== ELAC2 (elaC ribonuclease Z 2), Sus scrofa ==

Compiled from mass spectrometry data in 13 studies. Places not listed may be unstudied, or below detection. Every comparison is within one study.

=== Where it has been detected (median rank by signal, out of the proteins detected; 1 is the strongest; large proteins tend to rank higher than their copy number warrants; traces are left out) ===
• anterior pituitary cells [rank 1300 of 6400 (1 study)]
• IPEC-J2 cells (Sus scrofa with Salmonella enterica) [rank 1000 of 2100 (1 study)]
• IPEC-J2 cells [rank 1300 of 2000 (1 study)]
• pancreatic ductal organoids [rank 2700 of 8300 (1 study)]
• pancreas [rank 2700 of 6500 (2 studies, 2700 to 2800)]
• endometrium [rank 2400 of 5100 (1 study)]
• kidney [rank 2000 of 3300 (1 study)]
• distal colon [rank 2100 of 3200 (1 study)]
• proximal colon [rank 2200 of 3500 (1 study)]
• caudate nucleus [rank 2800 of 5100 (1 study)]
• longissimus dorsi muscle [rank 3000 of 5100 (1 study)]
• right ventricle [rank 3100 of 5000 (1 study)]
• lung [rank 3500 of 6100 (1 study)]
• left atrium [rank 3300 of 5200 (1 study)]
• left ventricle [rank 3300 of 5000 (1 study)]
• liver [rank 3700 of 5600 (1 study)]

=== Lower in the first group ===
• 6 months vs 0 months old, large-body Lijiang pigs, in longissimus dorsi muscle of large-body Lijiang pigs: 1.8x (n=3)
• 6 months vs 0 months old, small-body Lijiang pigs, in longissimus dorsi muscle of small-body Lijiang pigs: 1.8x (n=3)